**Probable cytosol aminopeptidase (pepA), Rhizobium favelukesii**

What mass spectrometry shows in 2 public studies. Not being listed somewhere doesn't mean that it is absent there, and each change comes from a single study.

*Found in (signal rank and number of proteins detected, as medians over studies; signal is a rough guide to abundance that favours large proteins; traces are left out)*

- cultured cells [no. 680 of 3300 (1 study)]

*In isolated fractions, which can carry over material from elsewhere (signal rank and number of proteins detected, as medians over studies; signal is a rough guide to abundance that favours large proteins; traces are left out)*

- cultured cells, cytosol [no. 230 of 1800 (1 study)]
- cultured cells, membranes [no. 320 of 2800 (1 study)]